**Proteins of the femoral vein in juvenile female rhesus macaques (1 to 205 of 3294)**

Femoral vein was collected from young female rhesus macaques as part of a multi-tissue aging survey and lysed whole for label-free data-independent acquisition mass spectrometry. Veins have thin walls of smooth muscle and collagen, and the samples retain blood from the lumen.

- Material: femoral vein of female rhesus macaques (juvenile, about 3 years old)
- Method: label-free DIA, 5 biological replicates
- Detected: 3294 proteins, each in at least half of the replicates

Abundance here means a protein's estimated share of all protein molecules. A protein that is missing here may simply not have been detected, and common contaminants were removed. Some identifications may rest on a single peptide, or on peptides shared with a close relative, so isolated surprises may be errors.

1. HBB Hemoglobin subunit epsilon 1  40%
2. HBA Hemoglobin subunit alpha  12%
3. ACTG1 Actin, cytoplasmic 1  4%
4. EGK_15803 Albumin  3.3%
5. ACTA2 Actin, cytoplasmic 1  2.9%
6. H9Z595  2.6%
7. COL1A2 Collagen alpha-2(I) chain  2.1%
8. EGK_06583 Hemoglobin epsilon chain  1.5%
9. EGK_16508 Actin, cytoplasmic 1  1.4%
10. F6VC30  1.3%
11. EGK_04613 Collagen alpha-1(III) chain  0.78%
12. FLNA Filamin A  0.75%
13. F6RL33 Ig-like domain-containing protein  0.65%
14. F6XUA5  0.64%
15. FGB Fibrinogen beta chain  0.63%
16. DCN Decorin  0.63%
17. EGK_16177 Fibrinogen gamma chain  0.51%
18. OGN Mimecan  0.5%
19. TPM3 Tropomyosin 3  0.49%
20. TPM2 Tropomyosin 2  0.45%
21. FGA Fibrinogen alpha chain  0.44%
22. TPM1 Tropomyosin 1  0.42%
23. VIM Vimentin  0.4%
24. A0A1D5Q8M5  0.39%
25. MYL6 Myosin light chain 6  0.37%
26. CNN1 Calponin  0.35%
27. LUM Lumican  0.34%
28. BGN Biglycan  0.34%
29. MYH11 Myosin-11  0.33%
30. DES Desmin  0.32%
31. COL6A2 Collagen alpha-2(VI) chain  0.27%
32. HBA1 Hemoglobin subunit alpha  0.27%
33. A0A1D5R3S0  0.26%
34. PRELP Prolargin  0.25%
35. GAPDH Glyceraldehyde-3-phosphate dehydrogenase  0.23%
36. A0A1D5R944  0.2%
37. EGK_12095 Serotransferrin  0.2%
38. F6QR30  0.19%
39. H2BC10 Histone H2B  0.19%
40. H9H2N4  0.18%
41. EGK_13158 Collagen alpha-1(VI) chain  0.17%
42. PFN1 Profilin  0.16%
43. APOA1 Apolipoprotein A-I  0.16%
44. F7B0T9  0.15%
45. MYL9 Myosin light chain 9  0.15%
46. F1D888 Anti-quaternary epitope monoclonal antibody light chain  0.15%
47. HSPB1 Heat shock protein beta-1  0.15%
48. DNAAF2 Protein kintoun  0.14%
49. ZNF683 Crystallin beta-gamma domain containing 2  0.14%
50. MYL12A Myosin light chain 12B  0.13%
51. A0A1D5QZP3  0.12%
52. F6YVQ2  0.1%
53. COL4A2 Collagen type IV alpha 2 chain  0.098%
54. SERPINA1 Alpha-1-antitrypsin  0.096%
55. TGM2 Protein-glutamine gamma-glutamyltransferase 2  0.095%
56. PKM2 Pyruvate kinase  0.095%
57. COL6A3 Collagen alpha-3(VI) chain  0.094%
58. PRDX2 Peroxiredoxin-2  0.094%
59. A0A1I7Q478  0.092%
60. VCL Vinculin  0.091%
61. F7HCD8  0.087%
62. H1-4 H1.4 linker histone, cluster member  0.085%
63. F6QQP0 Ig-like domain-containing protein  0.083%
64. EGK_03571 Alpha-1 type II collagen  0.083%
65. S100A6 Protein S100  0.082%
66. LOC722929 Tubulin beta chain  0.082%
67. F6VIQ1  0.079%
68. F7D7L3 Ig-like domain-containing protein  0.079%
69. NUTM1 NUT midline carcinoma family member 1  0.077%
70. A0A1D5Q9B4  0.075%
71. F7GMK4 Ig-like domain-containing protein  0.075%
72. CRIP1 Cysteine-rich protein 1  0.07%
73. A0A1D5QQZ2  0.07%
74. HSPA8 Heat shock cognate 71 kDa protein  0.068%
75. H9H2V9 Ig-like domain-containing protein  0.068%
76. COL4A3 Collagen type IV alpha 3 chain  0.066%
77. GSN Gelsolin  0.062%
78. ANXA6 Annexin  0.061%
79. A0A1D5QDB6  0.06%
80. EGK_05927 Glutathione S-transferase  0.059%
81. F6V6S9  0.059%
82. CAVIN1 Caveolae associated protein 1  0.058%
83. A0A1D5Q361  0.058%
84. FLNB Filamin B  0.056%
85. MYLK Myosin light chain kinase, smooth muscle  0.056%
86. TLN1 Talin 1  0.055%
87. EGK_14156 Caldesmon  0.055%
88. A0A1D5REH6  0.055%
89. CA1 Carbonic anhydrase  0.053%
90. EEF1A1 Elongation factor 1-alpha  0.053%
91. A0A1D5Q4D3  0.052%
92. SOD3 Superoxide dismutase [Cu-Zn]  0.052%
93. EGK_09600 Peptidyl-prolyl cis-trans isomerase  0.051%
94. A0A1D5R9W7  0.05%
95. A0A1D5QR26  0.05%
96. A0A1D5QJJ6  0.05%
97. A0A1D5QL73  0.048%, seen in 3 of 5
98. EGK_00344 Basement membrane-specific heparan sulfate proteoglycan core protein  0.048%
99. A0A1D5Q4R2  0.047%
100. EGK_01542 Heat shock 70 kDa protein 6  0.046%
101. A2M Alpha-2-macroglobulin  0.045%
102. EGK_08045 Arachidonate 15-lipoxygenase  0.045%
103. A0A1D5QP80  0.044%
104. AHNAK AHNAK nucleoprotein  0.044%
105. CAT Catalase  0.044%
106. FMOD Fibromodulin  0.044%
107. EGK_12957 Peptidase S1 domain-containing protein  0.043%
108. APOA2 Apolipoprotein A-II  0.043%
109. BLVRB Flavin reductase (NADPH)  0.042%
110. EGK_19091 Carbonic anhydrase  0.042%
111. F7DKI0 Ig-like domain-containing protein  0.042%
112. KRT8 Keratin, type II cytoskeletal 8  0.042%
113. DPT Dermatopontin  0.041%
114. EGK_02692 Actin-depolymerizing factor  0.041%
115. SOD1 Superoxide dismutase [Cu-Zn]  0.04%
116. PRDX1 Peroxiredoxin-1  0.04%
117. MYH9 Myosin-9  0.04%
118. UBA2 SUMO-activating enzyme subunit 2  0.04%
119. TGFBI Transforming growth factor-beta-induced protein ig-h3  0.039%
120. A0A1D5R3A7  0.039%
121. F7GG90  0.038%, seen in 4 of 5
122. F6XFK1  0.037%
123. FN1 Fibronectin  0.037%
124. A0A1D5QBS2  0.037%
125. CKB Creatine kinase B-type  0.037%
126. FBLN5 Fibulin-5  0.036%
127. HRG Histidine-rich glycoprotein  0.036%
128. A0A1D5QKS9  0.036%
129. ATP5F1A ATP synthase subunit alpha  0.036%
130. CFL1 Cofilin 1  0.036%
131. ANXA5 Annexin  0.035%
132. VCAN Versican core protein  0.034%
133. MYLK2 Myosin light chain kinase 2, skeletal/cardiac muscle  0.034%
134. TUBB4B Tubulin beta chain  0.034%
135. C3 Complement C3  0.034%
136. EGK_07387 Tenascin  0.034%
137. HSPB7 Heat shock protein beta-7  0.034%
138. TTR Transthyretin  0.034%
139. PRDX6 Peroxiredoxin-6  0.034%
140. SORBS2 Sorbin and SH3 domain-containing protein 2 isoform 8  0.033%
141. WDR1 WD repeat-containing protein 1  0.033%
142. ATP5F1B ATP synthase subunit beta  0.032%
143. FLNC Filamin C  0.032%
144. ACTN4 Actinin alpha 4  0.032%
145. TPI1 Triosephosphate isomerase  0.032%
146. ENO1 phosphopyruvate hydratase  0.032%
147. HSPA1B Heat shock 70 kDa protein 1A/1B  0.031%
148. CSPG4 Chondroitin sulfate proteoglycan 4  0.031%
149. RDX Radixin  0.03%
150. EGK_19485 Disease resistance R13L4/SHOC-2-like LRR domain-containing protein  0.03%
151. STOML3 Stomatin like 3  0.03%
152. A0A1D5Q732  0.03%
153. PPBP C-X-C motif chemokine  0.029%
154. F6SYJ3  0.029%
155. EGK_08760 Amine oxidase  0.029%
156. S100A4 Protein S100  0.029%
157. EHD2 EH domain containing 2  0.028%
158. HBQ1 Hemoglobin subunit theta 1  0.028%
159. F7G7E5  0.027%
160. A0A1D5QAJ7  0.027%
161. A0A1D5R999  0.027%
162. SERPINA3 Alpha-1-antichymotrypsin  0.026%
163. PLG Plasminogen  0.026%
164. LOC719477 Uncharacterized protein  0.026%
165. OVGP1 Methylosome protein WDR77  0.025%
166. I0FIM4  0.025%
167. GC Vitamin D-binding protein  0.025%
168. MDH2 Malate dehydrogenase  0.025%
169. LAMB2 Laminin subunit beta-2  0.024%
170. ITGB1 Integrin beta  0.024%
171. MYL3 Myosin light chain 3  0.024%
172. TLN2 Talin 2  0.024%
173. F6SAK8  0.024%
174. ANXA1 Annexin  0.024%
175. MYH1 Myosin, heavy chain 1, skeletal muscle, adult  0.023%
176. PGK1 Phosphoglycerate kinase  0.022%
177. LOC100430373 Peptidyl-prolyl cis-trans isomerase  0.022%
178. EGK_11172 Ig-like domain-containing protein  0.021%
179. EGK_04932 Collagen alpha-3(VI) chain  0.021%
180. GALNT5 Polypeptide N-acetylgalactosaminyltransferase  0.021%
181. HSP90AB1 Heat shock protein 90 alpha family class B member 1  0.021%
182. EGK_12206 LIM zinc-binding domain-containing protein  0.02%
183. ZYX Zyxin  0.02%
184. YWHAE 14-3-3 protein epsilon  0.02%
185. MYH10 Myosin-10  0.02%
186. NME2 Nucleoside diphosphate kinase  0.019%
187. SELENBP1 Methanethiol oxidase  0.019%
188. EGK_03952 Tropomyosin alpha-3 chain  0.019%
189. COL14A1 Collagen alpha-1(XIV) chain  0.018%
190. A0A1D5RDS4  0.018%
191. ARHGAP31 Rho GTPase activating protein 31  0.018%
192. EGK_18628 Ig-like domain-containing protein  0.018%
193. HPX Hemopexin  0.018%
194. EGK_18625 Ig-like domain-containing protein  0.018%
195. EGK_07364 Stomatin  0.018%
196. ACTA1 Actin, cytoplasmic 1  0.017%
197. RPS27A Ubiquitin-ribosomal protein eS31 fusion protein  0.017%
198. PDLIM1 PDZ and LIM domain 1  0.017%
199. EHD1 EH domain-containing protein 1  0.017%
200. A0A1D5Q901  0.017%
201. ITGA2B Integrin alpha-IIb  0.017%
202. SLC25A43 Solute carrier family 25 member 43  0.017%
203. F7G304  0.016%
204. EGK_01867 Laminin subunit gamma-1  0.016%
205. NID1 Nidogen-1  0.016%

Hemoglobin chains dominate the top, and fibrinogen, albumin, serotransferrin and apolipoprotein A-I are also high, so much of the signal comes from retained blood rather than the vessel wall. Wall components such as collagens, decorin, mimecan, smooth muscle actin, calponin and myosin-11 are nonetheless clearly present.